Homo sapiens Monoacylglycerol lipase ABHD2 (ABHD2) [P08910]

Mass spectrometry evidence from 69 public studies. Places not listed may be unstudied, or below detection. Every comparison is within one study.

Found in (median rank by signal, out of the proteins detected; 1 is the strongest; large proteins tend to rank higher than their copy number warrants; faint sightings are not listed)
hepatocytes: no. 2100 of 5100 (3 studies, 2000 to 2500)
liver spheroids: no. 2300 of 5900 (1 study)
K029A cells: no. 2700 of 6600 (1 study)
left ventricle: no. 2600 of 5500 (2 studies, 2100 to 3100)
hepatocyte spheroids: no. 1900 of 3100 (1 study)
heart left ventricle: no. 2900 of 6800 (2 studies, 2800 to 3000)
LNCaP AI cells: no. 2900 of 6700 (1 study)
monocyte-derived macrophages: no. 2500 of 4700 (2 studies, 2100 to 2900)
sperm: no. 3100 of 6800 (2 studies, 2800 to 3300)
primary hepatocytes: no. 2800 of 5400 (2 studies, 2400 to 3300)
OE19 cells: no. 2200 of 3200 (1 study)
liver: no. 3300 of 6000 (7 studies, 3000 to 4100)
retinal pigment epithelium: no. 3900 of 7100 (1 study)
HFFF-TERT fibroblasts (Homo sapiens with human cytomegalovirus): no. 4000 of 7300 (1 study)
LNCaP cells: no. 3700 of 6400 (4 studies, 2600 to 4600)
SW1463 cells: no. 4500 of 8600 (1 study)
MCF7 cells: no. 4200 of 6400 (3 studies, 2300 to 4500)
THP-1 macrophages: no. 4200 of 6300 (2 studies, 3500 to 4900)
iPSC-derived macrophages: no. 5200 of 9100 (1 study)
Calu-3 cells (Homo sapiens with Severe acute respiratory syndrome coronavirus 2): no. 4900 of 7400 (1 study)
BT-20 cells: no. 5500 of 8100 (1 study)
D283 Med cells: no. 6100 of 9600 (1 study)
ARPE-19 cells: no. 5800 of 8300 (1 study)
SK-MEL-28 cells: no. 7100 of 11000 (1 study)

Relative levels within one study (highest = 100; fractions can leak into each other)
MCF7 cells 100, BT-20 cells 82, SUM149PT cells 77, HCC38 cells 72, down to T47D cells 36
Kasumi-10 cells 100, TALL-104 cells 47, COG-LL-355h cells 45, COG-LL-332h cells 43, down to BE-13 cells 9

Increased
22Rv1 prostate cancer cells vs benign RWPE-1 cells, both in MEM, in human 22Rv1 prostate cancer cells vs human RWPE-1 benign prostate epithelial cells: quantified only in 22Rv1 (n=3)
ancestral SARS-CoV-2 (7 days) vs UV-inactivated ancestral virus, in human Calu-3 lung adenocarcinoma cells: 1.7-fold (n=3)
ancestral SARS-CoV-2 (7 days) vs not infected, in human Calu-3 lung adenocarcinoma cells: 1.7-fold (n=3)
alpha variant SARS-CoV-2 (7 days) vs not infected, in human Calu-3 lung adenocarcinoma cells: 2.2-fold (n=3)
Torin plus ATR inhibitor vs Torin alone, in cultured human cells (FamC set): 1.5-fold (n=4)
conversion into adipocyte-like cells vs non-converted fibroblasts, in normal human dermal fibroblasts cultured in vitro: quantified only in Adipocyte-like (n=6)
embryoid body differentiation vs undifferentiated stem cells, in embryoid bodies differentiated from human HS980 embryonic stem cells vs human HS980 embryonic stem cells: 1.3-fold (n=3)
5 µM FRB44 vs untreated, in patient-derived GNS166 glioma stem cells cultured as adherent neural stem cell cultures: 1.7-fold (n=4)
5 µM FRB56 vs untreated, in patient-derived GNS166 glioma stem cells cultured as adherent neural stem cell cultures: 2.4-fold (n=4)
auxin-induced UPF1 depletion (12 h) vs DMSO, in human HCT116 cells with auxin-inducible degron-tagged UPF1: 1.8-fold (n=3)
auxin-induced UPF1 depletion (15 h) vs DMSO, in human HCT116 cells with auxin-inducible degron-tagged UPF1: 2.1-fold (n=5)
auxin-induced UPF1 depletion (18 h) vs DMSO, in human HCT116 cells with auxin-inducible degron-tagged UPF1: 2.2-fold (n=5)
auxin-induced UPF1 depletion (24 h) vs DMSO, in human HCT116 cells with auxin-inducible degron-tagged UPF1: 4-fold (n=4)
MG132 (from 2 h after infection) vs no MG132, in vaccinia virus infection at 12 h, in human HFFF-TERT fibroblasts: 2.3-fold (n=3)
Torin2 (24 h) vs DMSO, in human HMC3 microglial cells: 4.2-fold (n=3)
elesclomol with CuCl2 vs vehicle (DMSO), in human HT-1080 fibrosarcoma cells: 1.9-fold (n=3)
25 µM mitragynine (24 h) vs DMSO vehicle, in human HT-29 colorectal adenocarcinoma cells: quantified only in 25 µM mitragynine (n=5)
50 µM mitragynine (24 h) vs DMSO vehicle, in human HT-29 colorectal adenocarcinoma cells: quantified only in 50 µM mitragynine (n=5)
serum starvation (0.01% FBS, 1 day) vs complete medium, in proliferative early-passage human IMR90 lung fibroblasts: 4.1-fold (n=3)
hydrogen peroxide (2 h, lysed 24 h later) vs untreated, in proliferative early-passage human IMR90 lung fibroblasts: 1.8-fold (n=3)
8 uM Bortezomib (4 h) vs untreated, proliferative cells, in human IMR90 lung fibroblasts: 3.6-fold (n=4)
8 uM Bortezomib (4 h) vs untreated, senescent cells, in human IMR90 lung fibroblasts: 3.7-fold (n=4)
day 1 vs day 0 of neuronal differentiation, in H9 human embryonic stem cells differentiating into induced neurons by NGN2 induction: 1.7-fold (n=2)
day 4 vs day 0 of neuronal differentiation, in H9 human embryonic stem cells differentiating into induced neurons by NGN2 induction: 1.9-fold (n=2)
day 6 vs day 0 of neuronal differentiation, in H9 human embryonic stem cells differentiating into induced neurons by NGN2 induction: 1.4-fold (n=2)
day 8 vs day 0 of neuronal differentiation, in H9 human embryonic stem cells differentiating into induced neurons by NGN2 induction: 3.8-fold (n=2); this study has 2 more such comparisons
pitavastatin (24 h) vs DMSO, in human K029A melanoma cells: 1.3-fold (n=3)
LNCaP prostate cancer cells vs benign RWPE-1 cells, both in MEM, in human LNCaP prostate cancer cells vs human RWPE-1 benign prostate epithelial cells: quantified only in LNCaP (n=3)
10 nM R1881 vs ethanol vehicle, in human LNCaP cells grown in charcoal-stripped serum medium: 4.3-fold (n=3)
DOT1L inhibitor plus EZH2 inhibitor vs DMSO, in human OCI-Ly8 diffuse large B cell lymphoma cells: 4.2-fold (n=4)
12 h after enzymatic dissociation vs undissociated monolayer, in human induced pluripotent stem cell-derived retinal pigment epithelium monolayers: 2.2-fold (n=3)
10 µM TBBPA vs DMSO (8 days), in in vitro differentiated human SGBS adipocytes: 13-fold (n=4)
10 µM TCBPA vs DMSO (8 days), in in vitro differentiated human SGBS adipocytes: 18-fold (n=4)
hypoxia vs normoxia, both at pH 6.4, in human SW1222 colorectal cancer cells: 2.4-fold (n=3)
acidic pH 6.4 vs pH 7.4, both in hypoxia, in human SW1222 colorectal cancer cells: 3.2-fold (n=3)
Bardoxolone vs DMSO, in human U2OS cells: 4.1-fold (n=4)

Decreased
LPS (24 h) vs untreated, in differentiated polarized monolayers of human ARPE-19 cells: 2.2-fold (n=3)
gefitinib-resistant HCC827/GR vs parental HCC827, in human HCC827 lung adenocarcinoma cells: quantified only in HCC827 parental (n=3)
NCGC-6782 (1 µM, 24 h) vs DMSO, in human HT-1080 cells: 4.6-fold (n=4)
chronic BRAF-inhibitor resistant vs parental, both DMSO-treated, in human K029A melanoma cells: 9.8-fold (n=3)
hepatocellular carcinoma tumor vs adjacent non-tumor tissue, in liver tissue from patients with hepatocellular carcinoma: 2.7-fold (n=124)
hepatocellular carcinoma tumor vs adjacent non-tumorous liver, in immune cell-depleted cell pellets (tumor, hepatocyte and stromal cells) from liver tissue of patients with hepatocellular carcinoma: 1.9-fold (n=29)
compound T (48 h) vs DMSO, in human LNCaP cells: 5-fold (n=3)
IFN-γ (24 h) vs no IFN-γ, both with PTP4A1 siRNA, in human NCI-H1944 lung adenocarcinoma cells: 1.3-fold (n=3)
hypoxia (1% O2, 24 h) vs normoxia (20% O2, 24 h), in primary proximal tubular epithelial cells cultured from human kidney: 1.3-fold (n=3)
MVA infection (4 h) vs mock-infected (4 h), in PMA-differentiated human THP-1 macrophages: 4.7-fold (n=2)
MVA infection (12 h) vs mock-infected (12 h), in PMA-differentiated human THP-1 macrophages: 9.9-fold (n=2)
MVA infection with cytosine arabinoside (12 h) vs mock-infected (12 h), in PMA-differentiated human THP-1 macrophages: 8.2-fold (n=2)
heat-inactivated MVA (12 h) vs mock-infected (12 h), in PMA-differentiated human THP-1 macrophages: 2.8-fold (n=2)
EL133 vs Bardoxolone, in human U2OS cells: 2.4-fold (n=4)

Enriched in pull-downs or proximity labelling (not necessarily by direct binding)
TXNDC15-GFP pull-down vs control IP, in GFP pull-downs from human cultured epithelial cells: 34-fold (n=2)
wild-type envelope pull-down vs control pull-down, in anti-FLAG pull-downs from human HaCaT keratinocytes expressing FLAG-tagged dengue virus envelope protein: quantified only in HaCaT WT E (n=3)
TurboID-TMEM120A vs TurboID-NES, in streptavidin pull-downs from ER membrane fractions of human HEK293T cells treated with oleic acid: 23-fold (n=3)

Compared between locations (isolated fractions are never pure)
hepatic stellate cells vs hepatocytes, in Homo sapiens: 25-fold lower (n=3)
liver sinusoidal endothelial cells vs hepatocytes, in Homo sapiens: quantified only in Hepatocytes (n=3)

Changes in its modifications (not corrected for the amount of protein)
K57 ubiquitylation (GlyGly on lysine) (P08910): atrial fibrillation vs sinus rhythm, in left atrial appendage tissue of patients undergoing cardiac valve surgery: 1.6-fold lower (n=3)